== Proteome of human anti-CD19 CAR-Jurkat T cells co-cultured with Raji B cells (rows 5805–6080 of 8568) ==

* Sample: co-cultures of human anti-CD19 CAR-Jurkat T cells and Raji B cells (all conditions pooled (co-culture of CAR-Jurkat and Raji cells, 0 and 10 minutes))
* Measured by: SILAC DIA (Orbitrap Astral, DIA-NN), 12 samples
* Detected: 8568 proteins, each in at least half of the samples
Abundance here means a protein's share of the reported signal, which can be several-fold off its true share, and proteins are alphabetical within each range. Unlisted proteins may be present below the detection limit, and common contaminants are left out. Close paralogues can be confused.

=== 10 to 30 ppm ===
symbol	accession	protein
ABAT	P80404	4-aminobutyrate aminotransferase, mitochondrial
ABHD16A	O95870	Phosphatidylserine lipase ABHD16A
ACTMAP	Q5BKX5	Actin maturation protease
ACTR5	Q9H9F9	Actin-related protein 5
ACTR6	Q9GZN1	Actin-related protein 6
ALG14	Q96F25	UDP-N-acetylglucosamine transferase subunit ALG14
ALKBH4	Q9NXW9	Alpha-ketoglutarate-dependent dioxygenase alkB homolog 4
ANKRD27	Q96NW4	Ankyrin repeat domain-containing protein 27
ANKRD50	Q9ULJ7	Ankyrin repeat domain-containing protein 50
ANKRD52	Q8NB46	Serine/threonine-protein phosphatase 6 regulatory ankyrin repeat subunit C
AP4B1	Q9Y6B7	AP-4 complex subunit beta-1
ARFRP1	Q13795	ADP-ribosylation factor-related protein 1
ARHGAP27	Q6ZUM4	Rho GTPase-activating protein 27
ARL15	Q9NXU5	ADP-ribosylation factor-like protein 15
ARL6	Q9H0F7	ADP-ribosylation factor-like protein 6
ARPP21	Q9UBL0	cAMP-regulated phosphoprotein 21
ARR3	P36575	Arrestin-C
ARRDC1	Q8N5I2	Arrestin domain-containing protein 1
ATP11B	Q9Y2G3	Phospholipid-transporting ATPase IF
ATP11C	Q8NB49	Phospholipid-transporting ATPase IG
ATP5PF	P18859	ATP synthase peripheral stalk subunit F6, mitochondrial
ATRAID	Q6UW56	All-trans retinoic acid-induced differentiation factor
B3GALT6	Q96L58	Beta-1,3-galactosyltransferase 6
B3GLCT	Q6Y288	Beta-1,3-glucosyltransferase
BAHD1	Q8TBE0	Bromo adjacent homology domain-containing 1 protein
BCL6	P41182	B-cell lymphoma 6 protein
BCL7C	Q8WUZ0	B-cell CLL/lymphoma 7 protein family member C
BEND3	Q5T5X7	BEN domain-containing protein 3
BLK	P51451	Tyrosine-protein kinase Blk
BORCS6	Q96GS4	BLOC-1-related complex subunit 6
BORCS7	Q96B45	BLOC-1-related complex subunit 7
C16orf87	Q6PH81	UPF0547 protein C16orf87
CACHD1	Q5VU97	VWFA and cache domain-containing protein 1
CACTIN	Q8WUQ7	Splicing factor Cactin
CAMKV	Q8NCB2	CaM kinase-like vesicle-associated protein
CAND2	O75155	Cullin-associated NEDD8-dissociated protein 2
CASC3	O15234	Protein CASC3
CCDC59	Q9P031	Thyroid transcription factor 1-associated protein 26
CCDC85B	Q15834	Coiled-coil domain-containing protein 85B
CCDC91	Q7Z6B0	Coiled-coil domain-containing protein 91
CCNL1	Q9UK58	Cyclin-L1
CD99	P14209	CD99 antigen
CDC26	Q8NHZ8	Anaphase-promoting complex subunit CDC26
CEBPZOS	A8MTT3	Protein CEBPZOS
CHPF2	Q9P2E5	Chondroitin sulfate glucuronyltransferase
CINP	Q9BW66	Cyclin-dependent kinase 2-interacting protein
CLASRP	Q8N2M8	CLK4-associating serine/arginine rich protein
CLGN	O14967	Calmegin
CLSPN	Q9HAW4	Claspin
CMC4	P56277	Cx9C motif-containing protein 4
CMTR2	Q8IYT2	Cap-specific mRNA (nucleoside-2'-O-)-methyltransferase 2
CRADD	P78560	Death domain-containing protein CRADD
CTSG	P08311	Cathepsin G
CXCR4	P61073	C-X-C chemokine receptor type 4
DCP1B	Q8IZD4	mRNA-decapping enzyme 1B
DENND6A	Q8IWF6	Protein DENND6A
DPYSL4	O14531	Dihydropyrimidinase-related protein 4
DYNC2I2	Q96EX3	Cytoplasmic dynein 2 intermediate chain 2
E2F4	Q16254	Transcription factor E2F4
EAF1	Q96JC9	ELL-associated factor 1
EML3	Q32P44	Echinoderm microtubule-associated protein-like 3
ERC1	Q8IUD2	ELKS/Rab6-interacting/CAST family member 1
ERVK-5	Q9HDB9	Endogenous retrovirus group K member 5 Gag polyprotein
ESS2	Q96DF8	Splicing factor ESS-2 homolog
ETAA1	Q9NY74	Ewing's tumor-associated antigen 1
FAAP100	Q0VG06	Fanconi anemia core complex-associated protein 100
FAM117B	Q6P1L5	Protein FAM117B
FAM169A	Q9Y6X4	Soluble lamin-associated protein of 75 kDa
FBXO45	P0C2W1	F-box/SPRY domain-containing protein 1
FCGR2B	P31994	Low affinity immunoglobulin gamma Fc region receptor II-b
FMNL3	Q8IVF7	Formin-like protein 3
FOXJ3	Q9UPW0	Forkhead box protein J3
FSD1L	Q9BXM9	FSD1-like protein
FXYD2	P54710	Sodium/potassium-transporting ATPase subunit gamma
GALT	P07902	Galactose-1-phosphate uridylyltransferase
GDE1	Q9NZC3	Glycerophosphodiester phosphodiesterase 1
GEN1	Q17RS7	Flap endonuclease GEN homolog 1
GET1	O00258	Guided entry of tail-anchored proteins factor 1
GGA3	Q9NZ52	ADP-ribosylation factor-binding protein GGA3
GGT1	P19440	Glutathione hydrolase 1 proenzyme
GID4	Q8IVV7	Glucose-induced degradation protein 4 homolog
GMEB1	Q9Y692	Glucocorticoid modulatory element-binding protein 1
GNG2	P59768	Guanine nucleotide-binding protein G(I)/G(S)/G(O) subunit gamma-2
GOLGA5	Q8TBA6	Golgin subfamily A member 5
GOLGA7	Q7Z5G4	Golgin subfamily A member 7
GPR89A/GPR89B	B7ZAQ6	Golgi pH regulator A
GTSE1	Q9NYZ3	G2 and S phase-expressed protein 1
GXYLT1	Q4G148	Glucoside xylosyltransferase 1
GZMM	P51124	Granzyme M
HACL1	Q9UJ83	2-hydroxyacyl-CoA lyase 1
HAGHL	Q6PII5	Hydroxyacylglutathione hydrolase-like protein
HDDC3	Q8N4P3	Guanosine-3',5'-bis(diphosphate) 3'-pyrophosphohydrolase MESH1
HEATR5A	Q86XA9	HEAT repeat-containing protein 5A
HINT3	Q9NQE9	Adenosine 5'-monophosphoramidase HINT3
HMG20B	Q9P0W2	SWI/SNF-related matrix-associated actin-dependent regulator of chromatin subfamily E member 1-related
HMGN4	O00479	High mobility group nucleosome-binding domain-containing protein 4
HOMEZ	Q8IX15	Homeobox and leucine zipper protein Homez
HPS5	Q9UPZ3	BLOC-2 complex member HPS5
HRAS	P01112	GTPase HRas
HUS1	O60921	Checkpoint protein HUS1
IDS	P22304	Iduronate 2-sulfatase
IFT122	Q9HBG6	Intraflagellar transport protein 122 homolog
IKBKE	Q14164	Inhibitor of nuclear factor kappa-B kinase subunit epsilon
IMPA2	O14732	Inositol monophosphatase 2
ING5	Q8WYH8	Inhibitor of growth protein 5
ITGB1BP1	O14713	Integrin beta-1-binding protein 1
ITPRIPL1	Q6GPH6	Inositol 1,4,5-trisphosphate receptor-interacting protein-like 1
JAK1	P23458	Tyrosine-protein kinase JAK1
JAKMIP1	Q96N16	Janus kinase and microtubule-interacting protein 1
KANSL2	Q9H9L4	KAT8 regulatory NSL complex subunit 2
KCTD9	Q7L273	BTB/POZ domain-containing protein KCTD9
KDM5B	Q9UGL1	Lysine-specific demethylase 5B
KIAA0930	Q6ICG6	Uncharacterized protein KIAA0930
KIDINS220	Q9ULH0	Kinase D-interacting substrate of 220 kDa
KIF3B	O15066	Kinesin-like protein KIF3B
KLHDC10	Q6PID8	Kelch domain-containing protein 10
L3HYPDH	Q96EM0	Trans-3-hydroxy-L-proline dehydratase
LGALS8	O00214	Galectin-8
LIAT1	Q6ZQX7	Protein LIAT1
LIMD1	Q9UGP4	LIM domain-containing protein 1
LPCAT3	Q6P1A2	Lysophospholipid acyltransferase 5
LRRC8A	Q8IWT6	Volume-regulated anion channel subunit LRRC8A
LRRC8D	Q7L1W4	Volume-regulated anion channel subunit LRRC8D
LYVE1	Q9Y5Y7	Lymphatic vessel endothelial hyaluronic acid receptor 1
MAN1A1	P33908	Mannosyl-oligosaccharide 1,2-alpha-mannosidase IA
MAN2A1	Q16706	Alpha-mannosidase 2
MAN2A2	P49641	Alpha-mannosidase 2x
MAP3K7	O43318	Mitogen-activated protein kinase kinase kinase 7
MEAK7	Q6P9B6	MTOR-associated protein MEAK7
MEF2C	Q06413	Myocyte-specific enhancer factor 2C
MIB1	Q86YT6	E3 ubiquitin-protein ligase MIB1
MLLT11	Q13015	Protein AF1q
MMADHC	Q9H3L0	Cobalamin trafficking protein CblD
MON1B	Q7L1V2	Vacuolar fusion protein MON1 homolog B
MPPED2	Q15777	Metallophosphoesterase MPPED2
MPRIP	Q6WCQ1	Myosin phosphatase Rho-interacting protein
MT-ND4	P03905	NADH-ubiquinone oxidoreductase chain 4
MTFR2	Q6P444	Mitochondrial fission regulator 2
MTG2	Q9H4K7	Mitochondrial ribosome-associated GTPase 2
MTHFSD	Q2M296	Methenyltetrahydrofolate synthase domain-containing protein
MTRF1	O75570	Peptide chain release factor 1, mitochondrial
MVB12A	Q96EY5	Multivesicular body subunit 12A
MVB12B	Q9H7P6	Multivesicular body subunit 12B
MYCBP	Q99417	c-Myc-binding protein
MYH7B	A7E2Y1	Myosin-7B
NABP2	Q9BQ15	SOSS complex subunit B1
NADK	O95544	NAD kinase
NAGA	P17050	Alpha-N-acetylgalactosaminidase
NAGLU	P54802	Alpha-N-acetylglucosaminidase
NAIF1	Q69YI7	Nuclear apoptosis-inducing factor 1
NBEA	Q8NFP9	Neurobeachin
NDUFA3	O95167	NADH dehydrogenase [ubiquinone] 1 alpha subcomplex subunit 3
NEDD9	Q14511	Enhancer of filamentation 1
NEU1	Q99519	Sialidase-1
NF2	P35240	Merlin
NFKBIB	Q15653	NF-kappa-B inhibitor beta
NFYA	P23511	Nuclear transcription factor Y subunit alpha
NLRC3	Q7RTR2	NLR family CARD domain-containing protein 3
NME6	O75414	Nucleoside diphosphate kinase 6
NSD3	Q9BZ95	Histone-lysine N-methyltransferase NSD3
ODF2	Q5BJF6	Outer dense fiber protein 2
OFD1	O75665	Centriole and centriolar satellite protein OFD1
OSGEPL1	Q9H4B0	tRNA N6-adenosine threonylcarbamoyltransferase, mitochondrial
PAN2	Q504Q3	PAN2-PAN3 deadenylation complex catalytic subunit PAN2
PARL	Q9H300	Presenilin-associated rhomboid-like protein, mitochondrial
PARP10	Q53GL7	Protein mono-ADP-ribosyltransferase PARP10
PFKFB4	Q16877	6-phosphofructo-2-kinase/fructose-2,6-bisphosphatase 4
PI4K2B	Q8TCG2	Phosphatidylinositol 4-kinase type 2-beta
PIBF1	Q8WXW3	Progesterone-induced-blocking factor 1
PIGS	Q96S52	GPI-anchor transamidase component PIGS
PIK3C2B	O00750	Phosphatidylinositol 4-phosphate 3-kinase C2 domain-containing subunit beta
PIP4K2B	P78356	Phosphatidylinositol 5-phosphate 4-kinase type-2 beta
PLCL2	Q9UPR0	Inactive phospholipase C-like protein 2
PLEKHJ1	Q9NW61	Pleckstrin homology domain-containing family J member 1
POLE4	Q9NR33	DNA polymerase epsilon subunit 4
POLR3D	P05423	DNA-directed RNA polymerase III subunit RPC4
POU3F2	P20265	POU domain, class 3, transcription factor 2
PPFIA3	O75145	Liprin-alpha-3
PPP1R35	Q8TAP8	Protein phosphatase 1 regulatory subunit 35
PRMT7	Q9NVM4	Protein arginine N-methyltransferase 7
PTGR3	Q8N4Q0	Prostaglandin reductase 3
PTRH1	Q86Y79	Peptidyl-tRNA hydrolase
PXK	Q7Z7A4	PX domain-containing protein kinase-like protein
R3HDM1	Q15032	R3H domain-containing protein 1
RAB43	Q86YS6	Ras-related protein Rab-43
RAD51AP1	Q96B01	RAD51-associated protein 1
RALB	P11234	Ras-related protein Ral-B
RALGAPA1	Q6GYQ0	Ral GTPase-activating protein subunit alpha-1
RBM45	Q8IUH3	RNA-binding protein 45
RHBDF2	Q6PJF5	Inactive rhomboid protein 2
RIMOC1	A6NDU8	RAB7A-interacting MON1-CCZ1 complex subunit 1
RNASEH1	O60930	Ribonuclease H1
RNF113A	O15541	E3 ubiquitin-protein ligase RNF113A
RNF138	Q8WVD3	E3 ubiquitin-protein ligase RNF138
RNF7	Q9UBF6	RING-box protein 2
RSRC1	Q96IZ7	Serine/Arginine-related protein 53
SCAF1	Q9H7N4	Splicing factor, arginine/serine-rich 19
SDHAF2	Q9NX18	Succinate dehydrogenase assembly factor 2, mitochondrial
SELENOF	O60613	Selenoprotein F
SELENOK	Q9Y6D0	Selenoprotein K
SEMA7A	O75326	Semaphorin-7A
SERPINB10	P48595	Serpin B10
SETMAR	Q53H47	Histone-lysine N-methyltransferase SETMAR
SGF29	Q96ES7	SAGA-associated factor 29
SGSM3	Q96HU1	Small G protein signaling modulator 3
SHANK2	Q9UPX8	SH3 and multiple ankyrin repeat domains protein 2
SHKBP1	Q8TBC3	SH3KBP1-binding protein 1
SLC12A4	Q9UP95	Solute carrier family 12 member 4
SLC25A29	Q8N8R3	Mitochondrial basic amino acids transporter
SLC25A33	Q9BSK2	Solute carrier family 25 member 33
SLC30A6	Q6NXT4	Zinc transporter 6
SLC33A1	O00400	Acetyl-coenzyme A transporter 1
SLC39A10	Q9ULF5	Zinc transporter ZIP10
SMARCA1	P28370	SWI/SNF-related matrix-associated actin-dependent regulator of chromatin subfamily A member 1
SMCR8	Q8TEV9	Guanine nucleotide exchange protein SMCR8
SMTN	P53814	Smoothelin
SNRNP48	Q6IEG0	U11/U12 small nuclear ribonucleoprotein 48 kDa protein
SNX13	Q9Y5W8	Sorting nexin-13
SNX14	Q9Y5W7	Sorting nexin-14
SORBS3	O60504	Vinexin
SOX4	Q06945	Transcription factor SOX-4
SPAST	Q9UBP0	Spastin
SPHK2	Q9NRA0	Sphingosine kinase 2
SPICE1	Q8N0Z3	Spindle and centriole-associated protein 1
SPPL2A	Q8TCT8	Signal peptide peptidase-like 2A
SS18	Q15532	Protein SSXT
STAG1	Q8WVM7	Cohesin subunit SA-1
STAT2	P52630	Signal transducer and activator of transcription 2
STK17A	Q9UEE5	Serine/threonine-protein kinase 17A
STX6	O43752	Syntaxin-6
SYNRG	Q9UMZ2	Synergin gamma
SYTL1	Q8IYJ3	Synaptotagmin-like protein 1
TANGO6	Q9C0B7	Transport and Golgi organization protein 6 homolog
TANK	Q92844	TRAF family member-associated NF-kappa-B activator
TBC1D22B	Q9NU19	TBC1 domain family member 22B
TENT2	Q6PIY7	Poly(A) RNA polymerase GLD2
TESC	Q96BS2	Calcineurin B homologous protein 3
TFAP4	Q01664	Transcription factor AP-4
TFDP1	Q14186	Transcription factor Dp-1
TGFBRAP1	Q8WUH2	Transforming growth factor-beta receptor-associated protein 1
TIAM2	Q8IVF5	Rho guanine nucleotide exchange factor TIAM2
TMEM106B	Q9NUM4	Transmembrane protein 106B
TMEM126B	Q8IUX1	Complex I assembly factor TMEM126B, mitochondrial
TMEM128	Q5BJH2	Transmembrane protein 128
TMEM135	Q86UB9	Transmembrane protein 135
TMEM201	Q5SNT2	Transmembrane protein 201
TMEM68	Q96MH6	DGAT1/2-independent enzyme synthesizing storage lipids
TMUB2	Q71RG4	Transmembrane and ubiquitin-like domain-containing protein 2
TNKS	O95271	Poly [ADP-ribose] polymerase tankyrase-1
TOMM5	Q8N4H5	Mitochondrial import receptor subunit TOM5 homolog
TREX1	Q9NSU2	Three-prime repair exonuclease 1
TRPT1	Q86TN4	tRNA 2'-phosphotransferase 1
TSHR	P16473	Thyrotropin receptor
TTC39C	Q8N584	Tetratricopeptide repeat protein 39C
TTC7A	Q9ULT0	Tetratricopeptide repeat protein 7A
UBE2F	Q969M7	NEDD8-conjugating enzyme UBE2F
UBN1	Q9NPG3	Ubinuclein-1
UBQLN4	Q9NRR5	Ubiquilin-4
UBR3	Q6ZT12	E3 ubiquitin-protein ligase UBR3
USP12	O75317	Ubiquitin carboxyl-terminal hydrolase 12
USP46	P62068	Ubiquitin carboxyl-terminal hydrolase 46
VPS72	Q15906	Vacuolar protein sorting-associated protein 72 homolog
VTI1B	Q9UEU0	Vesicle transport through interaction with t-SNAREs homolog 1B
WDFY3	Q8IZQ1	WD repeat and FYVE domain-containing protein 3
WDSUB1	Q8N9V3	WD repeat, SAM and U-box domain-containing protein 1
WFS1	O76024	Wolframin
WRAP53	Q9BUR4	Telomerase Cajal body protein 1
XRCC3	O43542	DNA repair protein XRCC3
YY1AP1	Q9H869	YY1-associated protein 1
ZBED1	O96006	E3 SUMO-protein ligase ZBED1
ZBTB17	Q13105	Zinc finger and BTB domain-containing protein 17
ZCCHC17	Q9NP64	Zinc finger CCHC domain-containing protein 17
ZCCHC4	Q9H5U6	rRNA N(6)-adenosine-methyltransferase ZCCHC4
ZCRB1	Q8TBF4	Zinc finger CCHC-type and RNA-binding motif-containing protein 1
ZMYM5	Q9UJ78	Zinc finger MYM-type protein 5
ZNF579	Q8NAF0	Zinc finger protein 579